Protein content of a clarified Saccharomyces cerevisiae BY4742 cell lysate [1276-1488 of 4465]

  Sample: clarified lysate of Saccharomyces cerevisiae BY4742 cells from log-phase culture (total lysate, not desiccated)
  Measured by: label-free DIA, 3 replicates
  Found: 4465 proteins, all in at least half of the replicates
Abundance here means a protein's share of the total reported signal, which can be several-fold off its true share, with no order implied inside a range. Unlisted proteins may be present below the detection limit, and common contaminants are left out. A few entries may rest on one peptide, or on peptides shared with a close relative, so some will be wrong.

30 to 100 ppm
symbol	accession	description
AIM41	Q12032	Altered inheritance of mitochondria protein 41, mitochondrial
AOS1	Q06624	DNA damage tolerance protein RHC31
APD1	P38281	Actin patches distal protein 1
APL2	P36000	AP-1 complex subunit beta-1
APL4	Q12028	AP-1 complex subunit gamma-1
APL6	P46682	AP-3 complex subunit beta
ARO10	Q06408	Transaminated amino acid decarboxylase
ARP5	P53946	Actin-related protein 5
ARP9	Q05123	Actin-like protein ARP9
ART10	P18634	Arrestin-related trafficking adapter 10
BLM10	P43583	Proteasome activator BLM10
BRE1	Q07457	E3 ubiquitin-protein ligase BRE1
BRE5	P53741	UBP3-associated protein BRE5
BUG1	Q12191	Binder of USO1 and GRH1 protein 1
CAB1	Q04430	Pantothenate kinase CAB1
CAB4	P53332	Phosphopantetheine adenylyltransferase
CCA1	P21269	CCA tRNA nucleotidyltransferase, mitochondrial
CDC14	Q00684	Tyrosine-protein phosphatase CDC14
CDC8	P00572	Thymidylate kinase
CEX1	Q12453	Cytoplasmic export protein 1
CHZ1	P40019	Histone H2A.Z-specific chaperone CHZ1
CMK2	P22517	Calcium/calmodulin-dependent protein kinase II
COY1	P34237	Protein CASP
CTF4	Q01454	DNA polymerase alpha-binding protein
CTR1	P49573	Copper transport protein CTR1
DAS2	Q12084	Putative uridine kinase DAS2
DBP6	P53734	ATP-dependent RNA helicase DBP6
DIA4	P38705	Serine--tRNA ligase, mitochondrial
DIM1	P41819	Dimethyladenosine transferase
DLD2	P46681	D-2-hydroxyglutarate--pyruvate transhydrogenase DLD2
DOM34	P33309	Protein DOM34
DPL1	Q05567	Sphingosine-1-phosphate lyase
DUF1	Q99247	DUB-associated factor 1
ECM1	P39715	Shuttling pre-60S factor ECM1
EFG1	Q3E705	rRNA-processing protein EFG1
EHT1	P38295	Medium-chain fatty acid ethyl ester synthase/esterase 2
ELO2	P25358	Fatty acid elongase 2
ENP2	P48234	Ribosome biogenesis protein ENP2
ERG2	P32352	C-8 sterol isomerase ERG2
ERV25	P54837	Endoplasmic reticulum vesicle protein 25
ESF1	Q06344	Pre-rRNA-processing protein ESF1
ETT1	Q08421	Enhancer of translation termination 1
EXO84	P38261	Exocyst complex component EXO84
FOL1	P53848	Folic acid synthesis protein FOL1
FRE1	P32791	Ferric/cupric reductase transmembrane component 1
GDH2	P33327	NAD-specific glutamate dehydrogenase
GET4	Q12125	Golgi to ER traffic protein 4
GGA2	P38817	ADP-ribosylation factor-binding protein GGA2
GLC8	P41818	Protein GLC8
GOR1	P53839	Glyoxylate reductase 1
GPR1	Q12361	G protein-coupled receptor GPR1
GSF2	Q04697	Glucose-signaling factor 2
HDA1	P53973	Histone deacetylase HDA1
HHO1	P53551	Histone H1
HOC1	P47124	Putative glycosyltransferase HOC1
HPA3	P39979	D-amino-acid N-acetyltransferase HPA3
HPM1	P40481	Histidine protein methyltransferase 1
HRB1	P38922	Serine/arginine (SR)-type shuttling mRNA binding protein HRB1
HRK1	Q08732	Serine/threonine-protein kinase HRK1
HSE1	P38753	Class E vacuolar protein-sorting machinery protein HSE1
HSP31	Q04432	Glutathione-independent glyoxalase HSP31
IMH1	Q06704	Golgin IMH1
ISN1	Q99312	IMP-specific 5'-nucleotidase 1
JIP5	Q06214	WD repeat-containing protein JIP5
KEL1	P38853	Kelch repeat-containing protein 1
LCP5	P40079	U3 small nucleolar ribonucleoprotein protein LCP5
LEU2	P04173	3-isopropylmalate dehydrogenase
LOC1	P43586	60S ribosomal subunit assembly/export protein LOC1
LSM12	P38828	Protein LSM12
LSM2	P38203	LSM complex subunit LSM2
LTV1	P34078	Protein LTV1
MAS1	P10507	Mitochondrial-processing peptidase subunit beta
MAS2	P11914	Mitochondrial-processing peptidase subunit alpha
MCA1	Q08601	Metacaspase-1
MCM4	P30665	DNA replication licensing factor MCM4
MCR1	P36060	NADH-cytochrome b5 reductase 2
MDR1	P53258	GTPase-activating protein GYP2
MET10	P39692	Sulfite reductase [NADPH] flavoprotein component
MET31	Q03081	Transcriptional regulator MET31
MGM101	P32787	Mitochondrial genome maintenance protein MGM101
MMS2	P53152	Ubiquitin-conjugating enzyme variant MMS2
MPA43	P53583	Protein MPA43
MRP17	P28778	Small ribosomal subunit protein bS6m
MRPL16	P38064	Large ribosomal subunit protein uL16m
MRS6	P32864	Rab proteins geranylgeranyltransferase component A
MSH6	Q03834	DNA mismatch repair protein MSH6
MSN5	P52918	Protein MSN5
MSS116	P15424	ATP-dependent RNA helicase MSS116, mitochondrial
MSS51	P32335	Protein MSS51, mitochondrial
MYO2	P19524	Myosin-2
NCE102	Q12207	Non-classical export protein 2
NFS1	P25374	Cysteine desulfurase, mitochondrial
NGL2	Q03264	RNA exonuclease NGL2
NIT3	P49954	Omega-amidase NIT3
NMA1	Q06178	Nicotinamide/nicotinic acid mononucleotide adenylyltransferase 1
NMT1	P14743	Glycylpeptide N-tetradecanoyltransferase
NOP6	Q07623	Nucleolar protein 6
NOT5	Q12514	General negative regulator of transcription subunit 5
NTE1	Q04958	Lysophospholipase NTE1
NUM1	Q00402	Nuclear migration protein NUM1
OAC1	P32332	Mitochondrial oxaloacetate transport protein
OLE1	P21147	Acyl-CoA desaturase 1
OSH7	P38755	Oxysterol-binding protein homolog 7
PAF1	P38351	RNA polymerase II-associated protein 1
PBI2	P0CT04	Protease B inhibitor 2
PBP1	P53297	PAB1-binding protein 1
PDC5	P16467	Pyruvate decarboxylase isozyme 2
PDR17	P53844	Phosphatidylinositol transfer protein PDR17
PGA3	Q12746	Plasma membrane-associated coenzyme Q6 reductase PGA3
PHA2	P32452	Probable prephenate dehydratase
PHO85	P17157	Cyclin-dependent protein kinase PHO85
PLB1	P39105	Lysophospholipase 1
PMT1	P33775	Dolichyl-phosphate-mannose--protein mannosyltransferase 1
POL2	P21951	DNA polymerase epsilon catalytic subunit A
PPN1	Q04119	Endopolyphosphatase
PRP19	P32523	Pre-mRNA-processing factor 19
PUF3	Q07807	mRNA-binding protein PUF3
RAD27	P26793	Flap endonuclease 1
RAI1	P53063	Decapping nuclease RAI1
RAM2	P29703	Protein farnesyltransferase/geranylgeranyltransferase type-1 subunit alpha
RCK2	P38623	Serine/threonine-protein kinase RCK2
RDI1	Q12434	Rho GDP-dissociation inhibitor
REG1	Q00816	Resistance to glucose repression protein 1
REH1	Q06709	Cytoplasmic 60S subunit biogenesis factor REH1
REP2	P03872	Partitioning protein REP2
RET1	P22276	DNA-directed RNA polymerase III subunit RPC2
RET3	P53600	Coatomer subunit zeta
RFA3	P26755	Replication factor A protein 3
RFC1	P38630	Replication factor C subunit 1
RFC3	P38629	Replication factor C subunit 3
RFC4	P40339	Replication factor C subunit 4
RNA15	P25299	mRNA 3'-end-processing protein RNA15
ROK1	P45818	ATP-dependent RNA helicase ROK1
RPB3	P16370	DNA-directed RNA polymerase II subunit RPB3
RPD3	P32561	Histone deacetylase RPD3
RPL22B	P56628	Large ribosomal subunit protein eL22B
RPL9B	P51401	Large ribosomal subunit protein uL6B
RPS21B	Q3E754	Small ribosomal subunit protein eS21B
RRP42	Q12277	Exosome complex component RRP42
RRS1	Q08746	Regulator of ribosome biosynthesis
RTF1	P53064	RNA polymerase-associated protein RTF1
RTS1	P38903	Serine/threonine-protein phosphatase 2A 56 kDa regulatory subunit delta isoform
RTT103	Q05543	Regulator of Ty1 transposition protein 103
SAP155	P43612	SIT4-associating protein SAP155
SAP190	P36123	SIT4-associating protein SAP190
SBH2	P52871	Protein transport protein SBH2
SDC1	Q03323	COMPASS component SDC1
SDS23	P53172	Protein SDS23
SEC1	P30619	Protein transport protein SEC1
SEC63	P14906	Protein translocation protein SEC63
SGT1	Q08446	Protein SGT1
SGV1	P23293	Serine/threonine-protein kinase BUR1
SIL1	Q08199	Nucleotide exchange factor SIL1
SIN3	P22579	Transcriptional regulatory protein SIN3
SIS2	P36024	Phosphopantothenoylcysteine decarboxylase subunit SIS2
SLA2	P33338	Protein SLA2
SLY1	P22213	Protein SLY1
SMC3	P47037	Structural maintenance of chromosomes protein 3
SMM1	P53720	tRNA-dihydrouridine(20) synthase [NAD(P)+]
SMY2	P32909	Protein SMY2
SNF1	P06782	Carbon catabolite-derepressing protein kinase
SNQ2	P32568	Protein SNQ2
SPE4	Q12455	Spermine synthase SPE4
SPT15	P13393	TATA-box-binding protein
SRP40	P32583	Suppressor protein SRP40
SST2	P11972	Protein SST2
STE11	P23561	Serine/threonine-protein kinase STE11
STE24	P47154	CAAX prenyl protease 1
STH1	P32597	Nuclear protein STH1/NPS1
STT3	P39007	Dolichyl-diphosphooligosaccharide--protein glycosyltransferase subunit STT3
SUA7	P29055	Transcription initiation factor IIB
SWI3	P32591	SWI/SNF complex subunit SWI3
TAD3	Q9URQ3	tRNA-specific adenosine deaminase subunit TAD3
TAF5	P38129	SAGA complex/transcription factor TFIID complex subunit TAF5
TCD1	P38756	tRNA threonylcarbamoyladenosine dehydratase 1
TDA10	P42938	Probable ATP-dependent kinase TDA10
THI3	Q07471	Thiamine metabolism regulatory protein THI3
TOM1	Q03280	E3 ubiquitin-protein ligase TOM1
TRM9	P49957	tRNA (carboxymethyluridine(34)-5-O)-methyltransferase
TRP1	P00912	N-(5'-phosphoribosyl)anthranilate isomerase
TSR4	P25040	20S rRNA accumulation protein 4
TYR1	P20049	Prephenate dehydrogenase [NADP(+)]
UBA2	P52488	Ubiquitin-activating enzyme E1-like
UBR1	P19812	E3 ubiquitin-protein ligase UBR1
URB2	P47108	Nucleolar pre-ribosomal-associated protein 2
URE2	P23202	Transcriptional regulator URE2
UTP21	Q06078	U3 small nucleolar RNA-associated protein 21
UTP23	Q12339	rRNA-processing protein UTP23
UTP25	P40498	U3 small nucleolar RNA-associated protein 25
UTP9	P38882	U3 small nucleolar RNA-associated protein 9
VID27	P40157	Vacuolar import and degradation protein 27
VPS21	P36017	Vacuolar protein sorting-associated protein 21
VPS30	Q02948	Vacuolar protein sorting-associated protein 30
VPS35	P34110	Vacuolar protein sorting-associated protein 35
VPS41	P38959	Vacuolar protein sorting-associated protein 41
VPS74	Q06385	Vacuolar protein sorting-associated protein 74
VRP1	P37370	Verprolin
WTM2	Q12206	Transcriptional modulator WTM2
YCR051W	P25631	Ankyrin repeat-containing protein YCR051W
YDL144C	Q07589	Uncharacterized protein YDL144C
YGR017W	P53210	Uncharacterized protein YGR017W
YGR117C	P53270	Uncharacterized protein YGR117C
YHR127W	P38833	Uncharacterized protein YHR127W
YIL108W	P40483	Putative zinc metalloproteinase YIL108W
YLR281C	Q05863	Uncharacterized peptide chain release factor-like protein YLR281C, mitochondrial
YMR310C	Q04867	Putative methyltransferase YMR310C
YNL035C	P53962	Uncharacterized WD repeat-containing protein YNL035C
YNL040W	P53960	Putative alanyl-tRNA editing protein alaX
YNL108C	P53929	Uncharacterized protein YNL108C
YOR131C	Q12486	Uncharacterized hydrolase YOR131C
YOR283W	Q12040	Broad-specificity phosphatase YOR283W
YPK2	P18961	Serine/threonine-protein kinase YPK2/YKR2
YSP3	P25036	Subtilisin-like protease 3